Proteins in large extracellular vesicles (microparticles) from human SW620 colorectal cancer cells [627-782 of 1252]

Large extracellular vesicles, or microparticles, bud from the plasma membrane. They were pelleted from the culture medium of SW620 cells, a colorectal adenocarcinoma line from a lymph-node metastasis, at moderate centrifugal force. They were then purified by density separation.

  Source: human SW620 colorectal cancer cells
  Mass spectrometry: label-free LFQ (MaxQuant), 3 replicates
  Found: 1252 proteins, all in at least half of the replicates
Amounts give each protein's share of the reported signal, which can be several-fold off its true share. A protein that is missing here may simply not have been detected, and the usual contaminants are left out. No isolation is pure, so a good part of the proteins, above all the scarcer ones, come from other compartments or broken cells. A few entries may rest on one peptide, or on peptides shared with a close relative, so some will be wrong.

  IQGAP2, Ras GTPase-activating-like protein IQGAP2 [Q13576] | 92 ppm, detected in 2 of 3
  CD47, Leukocyte surface antigen CD47 [Q08722] | 91 ppm, annotated in: cell membrane
  DDT, D-dopachrome decarboxylase [P30046] | 91 ppm, annotated in: cytoplasm
  TRIM23, E3 ubiquitin-protein ligase TRIM23 [P36406] | 91 ppm, annotated in: cytoplasm and endomembrane system
  SLK, STE20-like serine/threonine-protein kinase [Q9H2G2] | 90 ppm, annotated in: cytoplasm
  PPP3CA, Protein phosphatase 3 catalytic subunit alpha [Q08209] | 90 ppm, annotated in: cytoplasm and cell membrane
  RAP2A, Ras-related protein Rap-2a [P10114] | 90 ppm, annotated in: midbody and cell projection
  ABCE1, ATP-binding cassette sub-family E member 1 [P61221] | 90 ppm, annotated in: cytoplasm and mitochondrion
  RPL8, Large ribosomal subunit protein uL2 [P62917] | 89 ppm, annotated in: cytoplasm
  RHOF, Rho-related GTP-binding protein RhoF [Q9HBH0] | 88 ppm, annotated in: cell membrane and cytoplasm
  RPS6, Small ribosomal subunit protein eS6 [P62753] | 88 ppm, annotated in: cytoplasm and nucleus
  CMPK1, UMP-CMP kinase [P30085] | 88 ppm, annotated in: nucleus and cytoplasm
  ATP6V1A, V-type proton ATPase catalytic subunit A [P38606] | 87 ppm, annotated in: cytoplasm and cytosol
  ATP6V1B2, V-type proton ATPase subunit B, brain isoform [P21281] | 87 ppm, annotated in: apical cell membrane and melanosome
  ITGA7, Integrin alpha-7 [J3KNV4] | 87 ppm
  SCARB1, SCARB1 protein (Scavenger receptor class B member 1) [B7ZKQ9] | 87 ppm
  ZC3HAV1, Zinc finger CCCH-type antiviral protein 1 [Q7Z2W4] | 86 ppm, annotated in: cytoplasm and nucleus
  TPM2, Tropomyosin beta chain [Q5TCU3] | 86 ppm
  SEC24C, Protein transport protein Sec24C [P53992] | 85 ppm, annotated in: cytoplasmic vesicle and copii-coated vesicle membrane
  DCXR, L-xylulose reductase [J3KS22] | 85 ppm
  STK10, Serine/threonine-protein kinase 10 [O94804] | 85 ppm, annotated in: cell membrane
  ROCK2, Rho-associated protein kinase 2 [O75116] | 84 ppm, annotated in: cytoplasm and cell membrane
  RARS1, Arginine--tRNA ligase, cytoplasmic [P54136] | 84 ppm, annotated in: cytoplasm and cytosol
  PSMD2, 26S proteasome non-ATPase regulatory subunit 2 [Q13200] | 84 ppm
  AP1G1, AP-1 complex subunit gamma-1 [O43747] | 84 ppm, annotated in: Golgi and cytoplasmic vesicle
  EIF2S3, Eukaryotic translation initiation factor 2 subunit 3 [P41091] | 84 ppm, annotated in: cytoplasm and cytosol
  NAPA, Alpha-soluble NSF attachment protein [M0R0Y2] | 84 ppm
  GNPNAT1, Glucosamine 6-phosphate N-acetyltransferase [Q96EK6] | 84 ppm, annotated in: Golgi and endosome membrane
  EPB41L5, Band 4.1-like protein 5 [Q9HCM4] | 83 ppm, annotated in: cytoplasm and cell junction
  DCBLD2, Discoidin, CUB and LCCL domain-containing protein 2 [Q96PD2] | 83 ppm, annotated in: membrane
  PSMA3, Proteasome subunit alpha type-3 [P25788] | 82 ppm, annotated in: cytoplasm and nucleus
  RAB21, Ras-related protein Rab-21 [Q9UL25] | 82 ppm, annotated in: endoplasmic reticulum and Golgi
  C2CD5, C2 domain-containing protein 5 [Q86YS7] | 82 ppm, annotated in: cytoplasmic vesicle membrane and cytoplasm
  RPS25, Small ribosomal subunit protein eS25 [P62851] | 82 ppm, annotated in: cytoplasm
  RPL9, Large ribosomal subunit protein uL6 [P32969] | 81 ppm, annotated in: cytoplasm
  RPS19, Small ribosomal subunit protein eS19 [P39019] | 81 ppm, annotated in: cytoplasm and nucleus
  ACY1, Aminoacylase-1 [Q03154] | 80 ppm, annotated in: cytoplasm
  SLC38A5, Sodium-coupled neutral amino acid transporter 5 [Q8WUX1] | 80 ppm, annotated in: cell membrane
  TBCA, Tubulin-specific chaperone A [E5RIW3] | 80 ppm
  EPRS1, Bifunctional glutamate/proline--tRNA ligase [P07814] | 80 ppm, annotated in: cytoplasm and cytosol
  MAPRE1, Microtubule-associated protein RP/EB family member 1 [Q15691] | 80 ppm, annotated in: cytoplasm and cytoskeleton
  PREP, Prolyl endopeptidase [P48147] | 79 ppm, annotated in: cytoplasm
  ROBO1, Roundabout homolog 1 [Q9Y6N7] | 79 ppm, annotated in: cell membrane and cell projection
  DDB1, DNA damage-binding protein 1 [Q16531] | 79 ppm, annotated in: cytoplasm and nucleus
  PRMT5, Protein arginine N-methyltransferase 5 [O14744] | 79 ppm, annotated in: cytoplasm and nucleus
  SLC1A4, Neutral amino acid transporter A [P43007] | 78 ppm, annotated in: membrane and melanosome
  CCNY, Cyclin-Y [Q8ND76] | 77 ppm, annotated in: cell membrane and nucleus
  RPS5, 40S ribosomal protein S5 [M0R0F0] | 77 ppm
  DDOST, Dolichyl-diphosphooligosaccharide--protein glycosyltransferase 48 kDa subunit [P39656] | 77 ppm, annotated in: endoplasmic reticulum
  LIMS4, LIM and senescent cell antigen-like-containing domain protein [A0A0J9YXC7] | 76 ppm
  CARHSP1, Calcium-regulated heat-stable protein 1 [Q9Y2V2] | 76 ppm, annotated in: cytoplasm and p-body
  YBX1, Y-box-binding protein 1 [P67809] | 76 ppm, annotated in: cytoplasm and nucleus
  RPL23, Large ribosomal subunit protein uL14 [P62829] | 76 ppm, annotated in: cytoplasm
  AIDA, Axin interactor, dorsalization-associated protein [Q96BJ3] | 76 ppm
  L1CAM, Neural cell adhesion molecule L1 [P32004] | 75 ppm, annotated in: cell membrane and cell projection
  HUWE1, E3 ubiquitin-protein ligase HUWE1 [Q7Z6Z7] | 75 ppm, annotated in: cytoplasm and nucleus
  CD44, CD44 antigen [P16070] | 74 ppm, annotated in: cell membrane and cell projection
  MAPK1, Mitogen-activated protein kinase 1 [P28482] | 74 ppm, annotated in: cytoplasm and cytoskeleton
  PLAUR, Urokinase plasminogen activator surface receptor [Q03405] | 74 ppm, annotated in: cell membrane and cell projection
  DNASE1L1, Deoxyribonuclease-1-like 1 [P49184] | 74 ppm, annotated in: endoplasmic reticulum
  PLXNA1, Plexin-A1 [Q9UIW2] | 74 ppm, annotated in: cell membrane
  S100A14, Protein S100-A14 [Q9HCY8] | 74 ppm, annotated in: cytoplasm
  VPS29, Vacuolar protein sorting-associated protein 29 (Vesicle protein sorting 29) [F8VXU5] | 74 ppm
  VTA1, Vacuolar protein sorting-associated protein VTA1 homolog [Q9NP79] | 72 ppm, annotated in: cytoplasm and endosome membrane
  RPL18A, Large ribosomal subunit protein eL20 [Q02543] | 72 ppm, annotated in: cytoplasm
  APEH, Acylamino-acid-releasing enzyme [C9JIF9] | 72 ppm
  RHOC, Rho-related GTP-binding protein RhoC [Q5JR08] | 72 ppm
  PERP, p53 apoptosis effector related to PMP-22 [Q96FX8] | 72 ppm, annotated in: cell junction and desmosome
  ASS1, Argininosuccinate synthase [P00966] | 71 ppm, annotated in: cytoplasm and cytosol
  TUBA1A, Tubulin alpha-1A chain [Q71U36] | 71 ppm, annotated in: cytoplasm and cytoskeleton
  QPRT, Nicotinate-nucleotide pyrophosphorylase [carboxylating] [Q15274] | 71 ppm
  FAM234A, Protein FAM234A [Q9H0X4] | 71 ppm, annotated in: membrane
  C11orf54, Ester hydrolase C11orf54 [E9PQS1] | 70 ppm
  EEPD1, Endonuclease/exonuclease/phosphatase family domain-containing protein 1 [Q7L9B9] | 70 ppm
  RICTOR, Rapamycin-insensitive companion of mTOR [Q6R327] | 69 ppm, annotated in: cell membrane and endoplasmic reticulum
  MUC13, Mucin-13 [Q9H3R2] | 69 ppm, annotated in: cell membrane and apical cell membrane
  RPL21, Large ribosomal subunit protein eL21 [P46778] | 69 ppm, annotated in: cytoplasm and cytosol
  PLCD1, 1-phosphatidylinositol 4,5-bisphosphate phosphodiesterase delta-1 [P51178] | 69 ppm
  PSMD7, 26S proteasome non-ATPase regulatory subunit 7 [P51665] | 68 ppm
  AK1, Adenylate kinase isoenzyme 1 [Q5T9B7] | 68 ppm
  PSMA4, Proteasome subunit alpha type (EC 3.4.25.1) [H0YMZ1] | 68 ppm
  RHEB, GTP-binding protein Rheb [Q15382] | 68 ppm, annotated in: endomembrane system and lysosome
  PFAS, Phosphoribosylformylglycinamidine synthase [O15067] | 68 ppm, annotated in: cytoplasm
  RPS17, Small ribosomal subunit protein eS17 [P08708] | 68 ppm, annotated in: cytoplasm and nucleus
  SNTB1, Beta-1-syntrophin [Q13884] | 68 ppm, annotated in: cell membrane and sarcolemma
  NHSL3, NHS-like protein 3 [Q9P206] | 67 ppm
  RAB5A, Ras-related protein Rab-5A [P20339] | 67 ppm, annotated in: cell membrane and early endosome membrane
  PLXNB1, Plexin-B1 [O43157] | 67 ppm, annotated in: cell membrane and secreted
  RPS26, Small ribosomal subunit protein eS26 [P62854] | 67 ppm, annotated in: cytoplasm and cytosol
  RACGAP1, Rac GTPase-activating protein 1 [Q9H0H5] | 67 ppm, annotated in: nucleus and cytoplasm
  BZW1, eIF5-mimic protein 2 [Q7L1Q6] | 66 ppm
  VAMP2, Vesicle-associated membrane protein 2 [J3QRU4] | 66 ppm
  CLDND1, Claudin domain-containing protein 1 [D6RIU2] | 66 ppm
  CXADR, Coxsackievirus and adenovirus receptor [P78310] | 66 ppm, annotated in: cell membrane and basolateral cell membrane
  CYB5B, Cytochrome b5 type B [O43169] | 66 ppm, detected in 2 of 3, annotated in: mitochondrion
  GDI1, Rab GDP dissociation inhibitor alpha [P31150] | 66 ppm, annotated in: cytoplasm and Golgi
  CIB1, Calcium and integrin-binding protein 1 [Q99828] | 66 ppm, detected in 2 of 3, annotated in: membrane and cell membrane
  PSMC6, 26S proteasome regulatory subunit 10B [P62333] | 65 ppm, annotated in: cytoplasm and nucleus
  PIR, Pirin [O00625] | 65 ppm, annotated in: nucleus and cytoplasm
  VDAC1, Non-selective voltage-gated ion channel VDAC1 [P21796] | 65 ppm, detected in 2 of 3, annotated in: mitochondrion and cell membrane
  ARF5, ADP-ribosylation factor 5 [P84085] | 65 ppm, annotated in: Golgi and cytoplasm
  RPS14, Small ribosomal subunit protein uS11 [P62263] | 64 ppm, annotated in: cytoplasm and nucleus
  PRKACA, cAMP-dependent protein kinase catalytic subunit alpha [P17612] | 64 ppm, annotated in: cytoplasm and cell membrane
  SLC5A6, Sodium-dependent multivitamin transporter [Q9Y289] | 64 ppm, annotated in: cell membrane and apical cell membrane
  OCLN, Occludin [Q16625] | 64 ppm, annotated in: cell membrane and cell junction
  ETF1, Eukaryotic peptide chain release factor subunit 1 [P62495] | 64 ppm, annotated in: cytoplasm
  TRIM29, Tripartite motif-containing protein 29 [Q14134] | 64 ppm, annotated in: cytoplasm and lysosome
  UBA6, Ubiquitin-like modifier-activating enzyme 6 [A0AVT1] | 64 ppm
  ARHGAP17, Rho GTPase-activating protein 17 [Q68EM7] | 63 ppm, detected in 2 of 3, annotated in: membrane and cytoplasm
  MARS1, Methionine--tRNA ligase, cytoplasmic [P56192] | 63 ppm, annotated in: cytoplasm and cytosol
  AP2M1, AP-2 complex subunit mu [A0A087WY71] | 63 ppm
  PSMF1, Proteasome inhibitor PI31 subunit [Q5QPM7] | 63 ppm
  SLC29A1, Equilibrative nucleoside transporter 1 [Q99808] | 63 ppm, annotated in: basolateral cell membrane and apical cell membrane
  MPZL2, Myelin protein zero-like protein 2 [O60487] | 63 ppm, annotated in: membrane
  ACP1, Low molecular weight phosphotyrosine protein phosphatase [P24666] | 63 ppm, annotated in: cytoplasm
  VPS26A, Vacuolar protein sorting-associated protein 26A [O75436] | 63 ppm, annotated in: cytoplasm and endosome membrane
  LAP3, Cytosol aminopeptidase [P28838] | 63 ppm, annotated in: cytoplasm
  PSMD11, 26S proteasome non-ATPase regulatory subunit 11 [O00231] | 62 ppm, annotated in: nucleus and cytoplasm
  TALDO1, Transaldolase [P37837] | 62 ppm, annotated in: nucleus and cytoplasm
  CYCS, Cytochrome c [C9JFR7] | 62 ppm
  PDLIM4, PDZ and LIM domain protein 4 [P50479] | 62 ppm, annotated in: cytoplasm and cytoskeleton
  DDAH1, N(G),N(G)-dimethylarginine dimethylaminohydrolase 1 [O94760] | 62 ppm
  ERP29, Endoplasmic reticulum resident protein 29 [P30040] | 62 ppm, annotated in: endoplasmic reticulum and melanosome
  NAXE, NAD(P)H-hydrate epimerase [Q8NCW5] | 62 ppm, annotated in: mitochondrion and secreted
  TMEM30A, Cell cycle control protein 50A [Q9NV96] | 61 ppm, annotated in: membrane and cell membrane
  CSNK1G3, Casein kinase I isoform gamma-3 [Q9Y6M4] | 61 ppm, annotated in: cytoplasm
  MST1R, Macrophage-stimulating protein receptor [Q04912] | 61 ppm, annotated in: membrane
  FOLR1, Folate receptor alpha [P15328] | 61 ppm, annotated in: cell membrane and apical cell membrane
  UGP2, UTP--glucose-1-phosphate uridylyltransferase [A0A087WYS1] | 61 ppm
  VSNL1, Visinin-like protein 1 [P62760] | 61 ppm
  RPL13, Large ribosomal subunit protein eL13 [P26373] | 61 ppm, annotated in: cytoplasm
  PPP1CB, Serine/threonine-protein phosphatase PP1-beta catalytic subunit [P62140] | 60 ppm, annotated in: cytoplasm and nucleus
  FMNL1, Formin-like protein 1 [O95466] | 60 ppm, annotated in: cytoplasm and cell membrane
  PLIN3, Perilipin-3 [O60664] | 60 ppm, annotated in: lipid droplet and endosome membrane
  RPL30, 60S ribosomal protein L30 [E5RI99] | 60 ppm
  ZYX, Zyxin [Q15942] | 60 ppm, annotated in: cytoplasm and cytoskeleton
  TUFM, Elongation factor Tu, mitochondrial [P49411] | 59 ppm, annotated in: mitochondrion
  CHORDC1, Cysteine and histidine-rich domain-containing protein 1 [Q9UHD1] | 59 ppm
  CA9, Carbonic anhydrase 9 [Q16790] | 59 ppm, detected in 2 of 3, annotated in: nucleus and nucleolus
  STXBP1, Syntaxin-binding protein 1 [P61764] | 59 ppm, annotated in: cytoplasm and cytosol
  ETFA, Electron transfer flavoprotein subunit alpha, mitochondrial [P13804] | 59 ppm, annotated in: mitochondrion
  TPM1, Tropomyosin 1 (Alpha), isoform CRA_m (Tropomyosin alpha-1 chain) [H7BYY1] | 59 ppm
  GCN1, Stalled ribosome sensor GCN1 [Q92616] | 59 ppm, annotated in: cytoplasm
  PDZD11, PDZ domain-containing protein 11 [Q5EBL8] | 58 ppm, annotated in: secreted and cytoplasm
  LRRC1, Leucine-rich repeat-containing protein 1 [Q9BTT6] | 58 ppm, annotated in: cytoplasm and membrane
  GNAI1, Guanine nucleotide-binding protein G(i) subunit alpha-1 [P63096] | 58 ppm, annotated in: nucleus and cytoplasm
  BOLA2, BolA-like protein 2 [Q9H3K6] | 58 ppm, annotated in: cytoplasm and nucleus
  CORO7, Coronin-7 [P57737] | 57 ppm, annotated in: Golgi and cytoplasmic vesicle
  INF2, Inverted formin-2 [Q27J81] | 57 ppm, annotated in: cytoplasm and perinuclear region
  SLC25A6, ADP/ATP translocase 3 [P12236] | 57 ppm, annotated in: mitochondrion and membrane
  TMED10, Transmembrane emp24 domain-containing protein 10 [P49755] | 57 ppm, annotated in: endoplasmic reticulum and Golgi
  ADGRG1, Adhesion G-protein coupled receptor G1 [Q9Y653] | 57 ppm, annotated in: cell membrane and secreted
  ARRDC1, Arrestin domain-containing protein 1 [Q8N5I2] | 57 ppm, annotated in: cell membrane
  PDLIM1, PDZ and LIM domain protein 1 [O00151] | 57 ppm, annotated in: cytoplasm and cytoskeleton
  IDE, Insulin-degrading enzyme [P14735] | 57 ppm, annotated in: cytoplasm and cytosol
  SPN, Leukosialin [P16150] | 57 ppm, annotated in: membrane and cell projection